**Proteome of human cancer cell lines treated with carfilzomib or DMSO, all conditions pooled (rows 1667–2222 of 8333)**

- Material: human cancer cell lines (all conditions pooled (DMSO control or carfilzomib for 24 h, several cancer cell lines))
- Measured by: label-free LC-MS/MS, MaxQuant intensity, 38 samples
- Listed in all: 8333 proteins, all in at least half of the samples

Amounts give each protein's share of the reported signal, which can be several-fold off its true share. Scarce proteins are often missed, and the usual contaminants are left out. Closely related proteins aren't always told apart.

| rank | symbol | protein id | amount (ppm) |
| --- | --- | --- | --- |
| 1667 | PCNP | Q8WW12 | 91 |
| 1668 | HDGFL2 | Q7Z4V5 | 91 |
| 1669 | GMPPA | Q96IJ6 | 91 |
| 1670 | CIAPIN1 | Q6FI81 | 91 |
| 1671 | PARN | O95453 | 91 |
| 1672 | WDR55 | Q9H6Y2 | 91 |
| 1673 | ARF5 | P84085 | 91 |
| 1674 | GRB2 | P62993 | 91 |
| 1675 | FKBP5 | Q13451 | 91 |
| 1676 | CAVIN1 | Q6NZI2 | 91 |
| 1677 | DNPEP | Q9ULA0 | 91 |
| 1678 | IMP4 | Q96G21 | 90 |
| 1679 | KIFC1 | Q9BW19 | 90 |
| 1680 | NOP14 | P78316 | 90 |
| 1681 | CNPY2 | Q9Y2B0 | 90 |
| 1682 | NOP9 | Q86U38 | 90 |
| 1683 | UBA3 | Q8TBC4 | 90 |
| 1684 | EIF2B1 | Q14232 | 90 |
| 1685 | CHERP | Q8IWX8 | 90 |
| 1686 | NDUFS8 | O00217 | 90 |
| 1687 | CMAS | Q8NFW8 | 90 |
| 1688 | STAT3 | P40763 | 89 |
| 1689 | ACO1 | P21399 | 89 |
| 1690 | ENY2 | Q9NPA8 | 89 |
| 1691 | NME3 | Q13232 | 89 |
| 1692 | NIPSNAP2 | O75323 | 89 |
| 1693 | UCHL5 | Q9Y5K5 | 89 |
| 1694 | RDH11 | Q8TC12 | 89 |
| 1695 | SEC61G | P60059 | 89 |
| 1696 | NUTF2 | P61970 | 89 |
| 1697 | OCIAD1 | Q9NX40 | 89 |
| 1698 | SUMF2 | Q8NBJ7 | 88 |
| 1699 | SEPTIN10 | Q9P0V9 | 88 |
| 1700 | CELF1 | Q92879 | 88 |
| 1701 | MARCKS | P29966 | 88 |
| 1702 | OXSR1 | O95747 | 88 |
| 1703 | MRPL19 | P49406 | 88 |
| 1704 | BPNT1 | O95861 | 88 |
| 1705 | CTSA | P10619 | 88 |
| 1706 | PTRH2 | Q9Y3E5 | 88 |
| 1707 | LPCAT3 | Q6P1A2 | 88 |
| 1708 | THOC3 | Q96J01 | 88 |
| 1709 | UTP6 | Q9NYH9 | 88 |
| 1710 | UBE2M | P61081 | 88 |
| 1711 | PC | P11498 | 88 |
| 1712 | SNX6 | Q9UNH7 | 88 |
| 1713 | QSOX2 | Q6ZRP7 | 88 |
| 1714 | SDHC | Q99643 | 88 |
| 1715 | TPM1 | P09493 | 88 |
| 1716 | MTX2 | O75431 | 88 |
| 1717 | PWP1 | Q13610 | 88 |
| 1718 | SEC23A | Q15436 | 88 |
| 1719 | RIOX1 | Q9H6W3 | 88 |
| 1720 | WDR82 | Q6UXN9 | 87 |
| 1721 | MYO1B | O43795 | 87 |
| 1722 | UBE2O | Q9C0C9 | 87 |
| 1723 | PDIA5 | Q14554 | 87 |
| 1724 | STIM1 | Q13586 | 87 |
| 1725 | DAP3 | P51398 | 87 |
| 1726 | ENSA | O43768 | 87 |
| 1727 | SRI | P30626 | 87 |
| 1728 | IMPA1 | P29218 | 87 |
| 1729 | ATAD2 | Q6PL18 | 87 |
| 1730 | MPHOSPH10 | O00566 | 87 |
| 1731 | PAFAH1B2 | P68402 | 87 |
| 1732 | MBOAT7 | Q96N66 | 87 |
| 1733 | PPP2R5D | Q14738 | 87 |
| 1734 | OGFR | Q9NZT2 | 87 |
| 1735 | ARFGEF1 | Q9Y6D6 | 87 |
| 1736 | MRPL23 | Q16540 | 87 |
| 1737 | GNG5 | P63218 | 87 |
| 1738 | PSMD10 | O75832 | 87 |
| 1739 | PIGT | Q969N2 | 86 |
| 1740 | SPTLC1 | O15269 | 86 |
| 1741 | TKFC | Q3LXA3 | 86 |
| 1742 | PNPO | Q9NVS9 | 86 |
| 1743 | PPP6R3 | Q5H9R7 | 86 |
| 1744 | FLOT1 | O75955 | 86 |
| 1745 | MGST1 | P10620 | 86 |
| 1746 | SEC11C | Q9BY50 | 86 |
| 1747 | CRNKL1 | Q9BZJ0 | 86 |
| 1748 | DSG2 | Q14126 | 86 |
| 1749 | SH3BGRL3 | Q9H299 | 86 |
| 1750 | KRAS | P01116 | 86 |
| 1751 | DUSP23 | Q9BVJ7 | 86 |
| 1752 | RFC2 | P35250 | 86 |
| 1753 | ARMCX3 | Q9UH62 | 86 |
| 1754 | SKIC2 | Q15477 | 85 |
| 1755 | SPRYD4 | Q8WW59 | 85 |
| 1756 | RAB8A | P61006 | 85 |
| 1757 | PRPS2 | P11908 | 85 |
| 1758 | NAA25 | Q14CX7 | 85 |
| 1759 | GNA11 | P29992 | 85 |
| 1760 | PICALM | Q13492 | 85 |
| 1761 | STK4 | Q13043 | 85 |
| 1762 | WDR46 | O15213 | 85 |
| 1763 | POLDIP3 | Q9BY77 | 85 |
| 1764 | HECTD1 | Q9ULT8 | 85 |
| 1765 | MRPL44 | Q9H9J2 | 85 |
| 1766 | EHD4 | Q9H223 | 85 |
| 1767 | TMEM126A | Q9H061 | 85 |
| 1768 | DCTPP1 | Q9H773 | 85 |
| 1769 | MRPL17 | Q9NRX2 | 85 |
| 1770 | DHCR7 | Q9UBM7 | 85 |
| 1771 | GSTM3 | P21266 | 85 |
| 1772 | CTTNBP2NL | Q9P2B4 | 84 |
| 1773 | COA3 | Q9Y2R0 | 84 |
| 1774 | ATL2 | Q8NHH9 | 84 |
| 1775 | AP3M1 | Q9Y2T2 | 84 |
| 1776 | WDR18 | Q9BV38 | 84 |
| 1777 | TBCE | Q15813 | 84 |
| 1778 | PDCD5 | O14737 | 84 |
| 1779 | TNKS1BP1 | Q9C0C2 | 84 |
| 1780 | PGRMC1 | O00264 | 84 |
| 1781 | MOB1A/MOB1B | Q9H8S9 | 84 |
| 1782 | CSTF2 | P33240 | 84 |
| 1783 | MED19 | A0JLT2 | 84 |
| 1784 | NOL10 | Q9BSC4 | 84 |
| 1785 | STK10 | O94804 | 84 |
| 1786 | TMEM167A | Q8TBQ9 | 84 |
| 1787 | FIS1 | Q9Y3D6 | 83 |
| 1788 | INTS1 | Q8N201 | 83 |
| 1789 | EIF4A2 | Q14240 | 83 |
| 1790 | RPL36AL | Q969Q0 | 83 |
| 1791 | UTP18 | Q9Y5J1 | 83 |
| 1792 | ATP6V0A1 | Q93050 | 83 |
| 1793 | SVIL | O95425 | 83 |
| 1794 | RAB5A | P20339 | 83 |
| 1795 | GFUS | Q13630 | 83 |
| 1796 | HCLS1 | P14317 | 83 |
| 1797 | PDXDC1 | Q6P996 | 83 |
| 1798 | SYNE2 | Q8WXH0 | 82 |
| 1799 | RAVER1 | Q8IY67 | 82 |
| 1800 | NUDT19 | A8MXV4 | 82 |
| 1801 | SEC16A | O15027 | 82 |
| 1802 | AP2S1 | M0QYZ2 | 82 |
| 1803 | IRGQ | Q8WZA9 | 82 |
| 1804 | HGS | O14964 | 82 |
| 1805 | GIGYF2 | Q6Y7W6 | 82 |
| 1806 | WFS1 | O76024 | 82 |
| 1807 | SUMO1 | P63165 | 81 |
| 1808 | MRPL3 | P09001 | 81 |
| 1809 | UBLCP1 | Q8WVY7 | 81 |
| 1810 | RBM12B | Q8IXT5 | 81 |
| 1811 | FMNL1 | O95466 | 81 |
| 1812 | UBE2J1 | Q9Y385 | 81 |
| 1813 | PPIF | P30405 | 81 |
| 1814 | IPO11 | Q9UI26 | 81 |
| 1815 | ALG5 | Q9Y673 | 81 |
| 1816 | HDHD5 | Q9BXW7 | 81 |
| 1817 | PREB | Q9HCU5 | 81 |
| 1818 | RBM26 | Q5T8P6 | 81 |
| 1819 | TCIRG1 | Q13488 | 80 |
| 1820 | INF2 | Q27J81 | 80 |
| 1821 | C11orf98 | E9PRG8 | 80 |
| 1822 | HDAC2 | Q92769 | 80 |
| 1823 | BCCIP | Q9P287 | 80 |
| 1824 | COPG2 | Q9UBF2 | 80 |
| 1825 | CYBA | P13498 | 80 |
| 1826 | ISG15 | P05161 | 80 |
| 1827 | CTSB | P07858 | 80 |
| 1828 | RBM27 | Q9P2N5 | 80 |
| 1829 | CUL4A | Q13619 | 80 |
| 1830 | ZC3H18 | Q86VM9 | 80 |
| 1831 | CTNNB1 | P35222 | 80 |
| 1832 | CTR9 | Q6PD62 | 80 |
| 1833 | AHCYL1 | O43865 | 80 |
| 1834 | FLOT2 | Q14254 | 79 |
| 1835 | COPS5 | Q92905 | 79 |
| 1836 | HBS1L | Q9Y450 | 79 |
| 1837 | IK | Q13123 | 79 |
| 1838 | LEMD3 | Q9Y2U8 | 79 |
| 1839 | TMX2 | Q9Y320 | 79 |
| 1840 | WASHC5 | Q12768 | 79 |
| 1841 | CISD1 | Q9NZ45 | 79 |
| 1842 | ARL6IP5 | O75915 | 79 |
| 1843 | ERLIN1 | O75477 | 79 |
| 1844 | ALDH16A1 | Q8IZ83 | 79 |
| 1845 | CHD1 | O14646 | 79 |
| 1846 | EPG5 | Q9HCE0 | 79 |
| 1847 | POLD1 | P28340 | 79 |
| 1848 | MAD2L1 | Q13257 | 79 |
| 1849 | USP24 | Q9UPU5 | 79 |
| 1850 | TSR1 | Q2NL82 | 79 |
| 1851 | DIABLO | Q9NR28 | 79 |
| 1852 | LYPLA1 | O75608 | 79 |
| 1853 | DIMT1 | Q9UNQ2 | 79 |
| 1854 | BAG3 | O95817 | 79 |
| 1855 | ISOC1 | Q96CN7 | 78 |
| 1856 | GNA13 | Q14344 | 78 |
| 1857 | RBM3 | P98179 | 78 |
| 1858 | CD2AP | Q9Y5K6 | 78 |
| 1859 | AASDHPPT | Q9NRN7 | 78 |
| 1860 | NUCB2 | P80303 | 78 |
| 1861 | RAP2B | P61225 | 78 |
| 1862 | SNX3 | O60493 | 78 |
| 1863 | TRMT1L | Q7Z2T5 | 78 |
| 1864 | CHCHD2/CHCHD2P9 | Q9Y6H1 | 78 |
| 1865 | CCDC86 | Q9H6F5 | 78 |
| 1866 | ZNF638 | Q14966 | 78 |
| 1867 | SEH1L | Q96EE3 | 78 |
| 1868 | HCCS | P53701 | 78 |
| 1869 | SMS | P52788 | 78 |
| 1870 | HSPBP1 | Q9NZL4 | 78 |
| 1871 | EXOSC4 | Q9NPD3 | 78 |
| 1872 | THOC1 | Q96FV9 | 78 |
| 1873 | CD63 | P08962 | 77 |
| 1874 | SAP18 | O00422 | 77 |
| 1875 | EXOC4 | Q96A65 | 77 |
| 1876 | PPIH | O43447 | 77 |
| 1877 | QDPR | P09417 | 77 |
| 1878 | KRR1 | Q13601 | 77 |
| 1879 | MRPS2 | Q9Y399 | 77 |
| 1880 | NT5DC1 | Q5TFE4 | 77 |
| 1881 | NOL7 | Q9UMY1 | 77 |
| 1882 | MRPS5 | P82675 | 77 |
| 1883 | VRK1 | Q99986 | 77 |
| 1884 | KIF2A | O00139 | 77 |
| 1885 | RBM15 | Q96T37 | 77 |
| 1886 | ETHE1 | O95571 | 77 |
| 1887 | NXF1 | Q9UBU9 | 76 |
| 1888 | FAM3C | Q92520 | 76 |
| 1889 | PUS1 | Q9Y606 | 76 |
| 1890 | DNAJC3 | Q13217 | 76 |
| 1891 | RBM10 | P98175 | 76 |
| 1892 | PPFIBP1 | Q86W92 | 76 |
| 1893 | RPS29 | P62273 | 76 |
| 1894 | PPOX | P50336 | 76 |
| 1895 | AMPD2 | Q01433 | 76 |
| 1896 | BCS1L | Q9Y276 | 76 |
| 1897 | PM20D2 | Q8IYS1 | 76 |
| 1898 | TRIP11 | Q15643 | 76 |
| 1899 | DPY30 | Q9C005 | 76 |
| 1900 | RACGAP1 | Q9H0H5 | 76 |
| 1901 | LIG1 | P18858 | 76 |
| 1902 | TCEA1 | P23193 | 76 |
| 1903 | TMED9 | Q9BVK6 | 75 |
| 1904 | SORD | Q00796 | 75 |
| 1905 | RPRD1B | Q9NQG5 | 75 |
| 1906 | VTA1 | Q9NP79 | 75 |
| 1907 | ACOT1 | Q86TX2 | 75 |
| 1908 | SGPL1 | O95470 | 75 |
| 1909 | COX20 | Q5RI15 | 75 |
| 1910 | SEC22B | O75396 | 75 |
| 1911 | POFUT1 | Q9H488 | 75 |
| 1912 | RNMT | O43148 | 75 |
| 1913 | UHRF1 | Q96T88 | 75 |
| 1914 | H3BN98 | H3BN98 | 75 |
| 1915 | SPCS1 | Q9Y6A9 | 75 |
| 1916 | MRPS23 | Q9Y3D9 | 75 |
| 1917 | COASY | Q13057 | 75 |
| 1918 | COPS7A | Q9UBW8 | 75 |
| 1919 | RANBP3 | Q9H6Z4 | 75 |
| 1920 | OCRL | Q01968 | 75 |
| 1921 | EIF2B5 | Q13144 | 74 |
| 1922 | SUN1 | O94901 | 74 |
| 1923 | MFAP1 | P55081 | 74 |
| 1924 | BRD4 | O60885 | 74 |
| 1925 | PFDN4 | Q9NQP4 | 74 |
| 1926 | USP10 | Q14694 | 74 |
| 1927 | VMP1 | Q96GC9 | 74 |
| 1928 | NDUFA10 | O95299 | 74 |
| 1929 | GPAA1 | O43292 | 74 |
| 1930 | UBXN4 | Q92575 | 74 |
| 1931 | ARF6 | P62330 | 74 |
| 1932 | UFC1 | Q9Y3C8 | 74 |
| 1933 | CNTNAP3/CNTNAP3B | Q9BZ76 | 74 |
| 1934 | HARS2 | P49590 | 74 |
| 1935 | PLXNB2 | O15031 | 74 |
| 1936 | DUT | P33316 | 74 |
| 1937 | LEMD2 | Q8NC56 | 73 |
| 1938 | YTHDC2 | Q9H6S0 | 73 |
| 1939 | CRKL | P46109 | 73 |
| 1940 | ABHD11 | Q8NFV4 | 73 |
| 1941 | SKIC3 | Q6PGP7 | 73 |
| 1942 | PRKACB | P22694 | 73 |
| 1943 | ABI1 | Q8IZP0 | 73 |
| 1944 | CLASP1 | Q7Z460 | 73 |
| 1945 | SIL1 | Q9H173 | 73 |
| 1946 | SMPD4 | Q9NXE4 | 73 |
| 1947 | BAIAP2L1 | Q9UHR4 | 73 |
| 1948 | ARGLU1 | Q9NWB6 | 73 |
| 1949 | ALDH2 | P05091 | 73 |
| 1950 | GOLM1 | Q8NBJ4 | 73 |
| 1951 | FASTKD5 | Q7L8L6 | 72 |
| 1952 | GRWD1 | Q9BQ67 | 72 |
| 1953 | TSG101 | Q99816 | 72 |
| 1954 | PPP1R7 | Q15435 | 72 |
| 1955 | MMUT | P22033 | 72 |
| 1956 | GMPPB | Q9Y5P6 | 72 |
| 1957 | ERG28 | Q9UKR5 | 72 |
| 1958 | PCM1 | Q15154 | 72 |
| 1959 | NDUFAF3 | Q9BU61 | 72 |
| 1960 | VBP1 | P61758 | 72 |
| 1961 | CCDC124 | Q96CT7 | 72 |
| 1962 | ROMO1 | P60602 | 72 |
| 1963 | DIDO1 | Q9BTC0 | 72 |
| 1964 | DYNC1LI2 | O43237 | 72 |
| 1965 | TOR1AIP2 | Q8NFQ8 | 71 |
| 1966 | FRYL | O94915 | 71 |
| 1967 | VPS33A | Q96AX1 | 71 |
| 1968 | POLR2E | P19388 | 71 |
| 1969 | OSGEP | Q9NPF4 | 71 |
| 1970 | NT5E | P21589 | 71 |
| 1971 | PPP3CA | Q08209 | 71 |
| 1972 | SLC35B2 | Q8TB61 | 71 |
| 1973 | MYO5A | Q9Y4I1 | 71 |
| 1974 | NDUFB4 | O95168 | 71 |
| 1975 | EXOC2 | Q96KP1 | 71 |
| 1976 | CYP51A1 | Q16850 | 71 |
| 1977 | PTER | Q96BW5 | 71 |
| 1978 | TOMM7 | Q9P0U1 | 71 |
| 1979 | C11orf54 | Q9H0W9 | 71 |
| 1980 | PAPSS1 | O43252 | 71 |
| 1981 | ITGAV | P06756 | 71 |
| 1982 | VPS33B | Q9H267 | 71 |
| 1983 | TRMT6 | Q9UJA5 | 70 |
| 1984 | SHPRH | Q149N8 | 70 |
| 1985 | FKBP11 | Q9NYL4 | 70 |
| 1986 | SKIC8 | Q9GZS3 | 70 |
| 1987 | VAC14 | Q08AM6 | 70 |
| 1988 | RIC8A | Q9NPQ8 | 70 |
| 1989 | CLPTM1L | Q96KA5 | 70 |
| 1990 | PPCS | Q9HAB8 | 70 |
| 1991 | SUN2 | Q9UH99 | 70 |
| 1992 | TNPO2 | O14787 | 70 |
| 1993 | PBK | Q96KB5 | 70 |
| 1994 | VIRMA | Q69YN4 | 70 |
| 1995 | RMDN3 | Q96TC7 | 70 |
| 1996 | AKAP9 | Q99996 | 70 |
| 1997 | MAGED2 | Q9UNF1 | 70 |
| 1998 | MCFD2 | Q8NI22 | 70 |
| 1999 | RTF1 | Q92541 | 70 |
| 2000 | MLKL | Q8NB16 | 70 |
| 2001 | RHEB | Q15382 | 70 |
| 2002 | PPWD1 | Q96BP3 | 70 |
| 2003 | SNAP23 | O00161 | 69 |
| 2004 | SCPEP1 | Q9HB40 | 69 |
| 2005 | ABCC1 | P33527 | 69 |
| 2006 | ATXN2 | Q99700 | 69 |
| 2007 | SGTA | O43765 | 69 |
| 2008 | SMG6 | Q86US8 | 69 |
| 2009 | ATP6V1E1 | P36543 | 69 |
| 2010 | NCSTN | Q92542 | 69 |
| 2011 | RHOG | P84095 | 69 |
| 2012 | PAPOLA | P51003 | 69 |
| 2013 | PRPF38A | Q8NAV1 | 69 |
| 2014 | TIAL1 | Q01085 | 69 |
| 2015 | THOC5 | Q13769 | 69 |
| 2016 | PON2 | Q15165 | 69 |
| 2017 | GTF2F2 | P13984 | 69 |
| 2018 | ATM | Q13315 | 69 |
| 2019 | TMED4 | Q7Z7H5 | 69 |
| 2020 | SLC25A20 | O43772 | 69 |
| 2021 | POLR1B | Q9H9Y6 | 69 |
| 2022 | RAD23A | P54725 | 69 |
| 2023 | NSUN5 | Q96P11 | 69 |
| 2024 | NOL9 | Q5SY16 | 69 |
| 2025 | ACOX1 | Q15067 | 69 |
| 2026 | TOMM34 | Q15785 | 68 |
| 2027 | ITCH | Q96J02 | 68 |
| 2028 | TMEM70 | Q9BUB7 | 68 |
| 2029 | LIG3 | P49916 | 68 |
| 2030 | NUP54 | Q7Z3B4 | 68 |
| 2031 | NT5DC2 | Q9H857 | 68 |
| 2032 | PITPNA | Q00169 | 68 |
| 2033 | QPCTL | Q9NXS2 | 68 |
| 2034 | KPNA3 | O00505 | 68 |
| 2035 | CD59 | P13987 | 68 |
| 2036 | TM9SF1 | G3V1B9 | 68 |
| 2037 | MCMBP | Q9BTE3 | 68 |
| 2038 | NIT1 | Q86X76 | 68 |
| 2039 | NMD3 | Q96D46 | 68 |
| 2040 | IMP3 | Q9NV31 | 68 |
| 2041 | SCAMP2 | O15127 | 68 |
| 2042 | GAR1 | Q9NY12 | 68 |
| 2043 | MPST | P25325 | 68 |
| 2044 | RHOT2 | Q8IXI1 | 68 |
| 2045 | HSPA14 | Q0VDF9 | 68 |
| 2046 | TMCO1 | Q9UM00 | 67 |
| 2047 | EP400 | Q96L91 | 67 |
| 2048 | CTSC | P53634 | 67 |
| 2049 | ANLN | Q9NQW6 | 67 |
| 2050 | POLD2 | P49005 | 67 |
| 2051 | TMED3 | Q9Y3Q3 | 67 |
| 2052 | SF3B6 | Q9Y3B4 | 67 |
| 2053 | TXNDC17 | Q9BRA2 | 67 |
| 2054 | RPS6KA1 | Q15418 | 67 |
| 2055 | MACROH2A2 | Q9P0M6 | 67 |
| 2056 | SOAT1 | P35610 | 67 |
| 2057 | FKBP8 | Q14318 | 67 |
| 2058 | SLC27A4 | Q6P1M0 | 67 |
| 2059 | IDI1 | Q13907 | 67 |
| 2060 | DPP9 | Q86TI2 | 67 |
| 2061 | NCAPH | Q15003 | 67 |
| 2062 | SLC25A4 | P12235 | 67 |
| 2063 | PPT1 | P50897 | 67 |
| 2064 | LSM7 | Q9UK45 | 67 |
| 2065 | MT-ATP6 | P00846 | 67 |
| 2066 | YTHDC1 | Q96MU7 | 66 |
| 2067 | JCHAIN | P01591 | 66 |
| 2068 | MYO1E | Q12965 | 66 |
| 2069 | ZPR1 | O75312 | 66 |
| 2070 | AFDN | P55196 | 66 |
| 2071 | CAB39 | Q9Y376 | 66 |
| 2072 | EPB41 | P11171 | 66 |
| 2073 | UTP25 | Q68CQ4 | 66 |
| 2074 | MYG1 | Q9HB07 | 66 |
| 2075 | DDX50 | Q9BQ39 | 66 |
| 2076 | PAK1IP1 | Q9NWT1 | 66 |
| 2077 | CDC27 | P30260 | 66 |
| 2078 | RPAP3 | Q9H6T3 | 66 |
| 2079 | POGZ | Q7Z3K3 | 66 |
| 2080 | NIPSNAP3A | Q9UFN0 | 66 |
| 2081 | RHOC | P08134 | 66 |
| 2082 | PTPN11 | Q06124 | 66 |
| 2083 | DNAJC11 | Q9NVH1 | 66 |
| 2084 | RPA3 | P35244 | 66 |
| 2085 | ADA | P00813 | 66 |
| 2086 | ALG2 | Q9H553 | 66 |
| 2087 | FAM76B | Q5HYJ3 | 66 |
| 2088 | LARP4B | Q92615 | 66 |
| 2089 | MRPL4 | Q9BYD3 | 66 |
| 2090 | PPP2R5E | Q16537 | 66 |
| 2091 | NDUFA5 | Q16718 | 66 |
| 2092 | ANAPC2 | Q9UJX6 | 66 |
| 2093 | NPM3 | O75607 | 66 |
| 2094 | POLR1E | Q9GZS1 | 65 |
| 2095 | PRIM2 | P49643 | 65 |
| 2096 | PSMG2 | Q969U7 | 65 |
| 2097 | MAP1S | Q66K74 | 65 |
| 2098 | PHPT1 | Q9NRX4 | 65 |
| 2099 | PDCD6 | O75340 | 65 |
| 2100 | CARHSP1 | Q9Y2V2 | 65 |
| 2101 | RALA | P11233 | 65 |
| 2102 | MIPEP | Q99797 | 65 |
| 2103 | ZNRD2 | O60232 | 65 |
| 2104 | VKORC1L1 | Q8N0U8 | 65 |
| 2105 | MACROD1 | Q9BQ69 | 65 |
| 2106 | GOLGA2 | Q08379 | 65 |
| 2107 | LSM4 | Q9Y4Z0 | 65 |
| 2108 | TRIM56 | Q9BRZ2 | 65 |
| 2109 | RAB3GAP1 | Q15042 | 65 |
| 2110 | KIAA2013 | Q8IYS2 | 65 |
| 2111 | ILK | Q13418 | 65 |
| 2112 | GNAI3 | P08754 | 65 |
| 2113 | LMF2 | Q9BU23 | 65 |
| 2114 | KDM2A | Q9Y2K7 | 64 |
| 2115 | GCDH | Q92947 | 64 |
| 2116 | PEX11B | O96011 | 64 |
| 2117 | FAR1 | Q8WVX9 | 64 |
| 2118 | HMGCL | P35914 | 64 |
| 2119 | POLR1C | O15160 | 64 |
| 2120 | PELO | Q9BRX2 | 64 |
| 2121 | MARK2 | Q7KZI7 | 64 |
| 2122 | ACADSB | P45954 | 64 |
| 2123 | DPP7 | Q9UHL4 | 64 |
| 2124 | NGDN | Q8NEJ9 | 64 |
| 2125 | WASHC4 | Q2M389 | 64 |
| 2126 | YTHDF2 | Q9Y5A9 | 64 |
| 2127 | SRSF4 | Q08170 | 64 |
| 2128 | GATAD2B | Q8WXI9 | 64 |
| 2129 | ZC3H11A | O75152 | 64 |
| 2130 | BRI3BP | Q8WY22 | 63 |
| 2131 | ASAH1 | Q13510 | 63 |
| 2132 | COPS8 | Q99627 | 63 |
| 2133 | ACP1 | P24666 | 63 |
| 2134 | HTATIP2 | Q9BUP3 | 63 |
| 2135 | RAB1A | P62820 | 63 |
| 2136 | PRKAG1 | P54619 | 63 |
| 2137 | TST | Q16762 | 63 |
| 2138 | DIP2B | Q9P265 | 63 |
| 2139 | AIFM2 | Q9BRQ8 | 63 |
| 2140 | GNPNAT1 | Q96EK6 | 63 |
| 2141 | MCUR1 | Q96AQ8 | 63 |
| 2142 | MEMO1 | Q9Y316 | 63 |
| 2143 | LTN1 | O94822 | 63 |
| 2144 | M6PR | P20645 | 63 |
| 2145 | ACAA1 | P09110 | 63 |
| 2146 | ARHGAP45 | Q92619 | 63 |
| 2147 | AARS2 | Q5JTZ9 | 63 |
| 2148 | HINT2 | Q9BX68 | 63 |
| 2149 | DHX37 | Q8IY37 | 62 |
| 2150 | DDX56 | Q9NY93 | 62 |
| 2151 | ITPA | Q9BY32 | 62 |
| 2152 | TOMM20 | Q15388 | 62 |
| 2153 | YME1L1 | Q96TA2 | 62 |
| 2154 | GNS | P15586 | 62 |
| 2155 | PSMG1 | O95456 | 62 |
| 2156 | AK1 | P00568 | 62 |
| 2157 | CDIPT | O14735 | 62 |
| 2158 | SLC29A1 | Q99808 | 62 |
| 2159 | RDH14 | Q9HBH5 | 62 |
| 2160 | LARP7 | Q4G0J3 | 62 |
| 2161 | EEFSEC | P57772 | 62 |
| 2162 | ATAD1 | Q8NBU5 | 62 |
| 2163 | PDCD10 | Q9BUL8 | 62 |
| 2164 | GTF3C2 | Q8WUA4 | 62 |
| 2165 | PNPLA6 | Q8IY17 | 62 |
| 2166 | SMG1 | Q96Q15 | 62 |
| 2167 | RP9 | Q8TA86 | 62 |
| 2168 | PDE12 | Q6L8Q7 | 62 |
| 2169 | CD151 | P48509 | 62 |
| 2170 | ALDH4A1 | P30038 | 61 |
| 2171 | TUBB2B | Q9BVA1 | 61 |
| 2172 | LARS2 | Q15031 | 61 |
| 2173 | MRPL49 | Q13405 | 61 |
| 2174 | ATP6V0D1 | P61421 | 61 |
| 2175 | METAP2 | P50579 | 61 |
| 2176 | NDUFB11 | Q9NX14 | 61 |
| 2177 | NDUFAF4 | Q9P032 | 61 |
| 2178 | GLDC | P23378 | 61 |
| 2179 | TMEM97 | Q5BJF2 | 61 |
| 2180 | HPDL | Q96IR7 | 61 |
| 2181 | EML2 | O95834 | 61 |
| 2182 | GLYR1 | Q49A26 | 61 |
| 2183 | SWAP70 | Q9UH65 | 61 |
| 2184 | TRMT1 | Q9NXH9 | 61 |
| 2185 | CYP20A1 | Q6UW02 | 61 |
| 2186 | VPS28 | Q9UK41 | 61 |
| 2187 | RB1 | P06400 | 61 |
| 2188 | EMC7 | Q9NPA0 | 61 |
| 2189 | ANAPC7 | Q9UJX3 | 61 |
| 2190 | DPAGT1 | Q9H3H5 | 61 |
| 2191 | GOLGA3 | Q08378 | 61 |
| 2192 | MYO1D | O94832 | 61 |
| 2193 | CCNB1 | P14635 | 61 |
| 2194 | GPATCH4 | Q5T3I0 | 61 |
| 2195 | ERBIN | Q96RT1 | 61 |
| 2196 | APOBEC3C | Q9NRW3 | 60 |
| 2197 | WNK1 | Q9H4A3 | 60 |
| 2198 | SUPV3L1 | Q8IYB8 | 60 |
| 2199 | MYO9A | B2RTY4 | 60 |
| 2200 | WDR77 | Q9BQA1 | 60 |
| 2201 | PIP4K2C | Q8TBX8 | 60 |
| 2202 | MCCC1 | Q96RQ3 | 60 |
| 2203 | EPS8L2 | Q9H6S3 | 60 |
| 2204 | MRPL15 | Q9P015 | 60 |
| 2205 | GOLPH3 | Q9H4A6 | 60 |
| 2206 | ABHD16A | O95870 | 60 |
| 2207 | FAF1 | Q9UNN5 | 60 |
| 2208 | ARFGEF2 | Q9Y6D5 | 60 |
| 2209 | PRPSAP2 | O60256 | 60 |
| 2210 | ZYX | Q15942 | 60 |
| 2211 | STXBP5 | Q5T5C0 | 60 |
| 2212 | FHL2 | Q14192 | 60 |
| 2213 | PPP1R10 | Q96QC0 | 60 |
| 2214 | PSMB8 | P28062 | 60 |
| 2215 | OSBPL8 | Q9BZF1 | 60 |
| 2216 | NLE1 | Q9NVX2 | 60 |
| 2217 | PUM1 | Q14671 | 60 |
| 2218 | USP19 | O94966 | 59 |
| 2219 | KPNA1 | P52294 | 59 |
| 2220 | TMSB4X | P62328 | 59 |
| 2221 | RNF40 | O75150 | 59 |
| 2222 | FOXK1 | P85037 | 59 |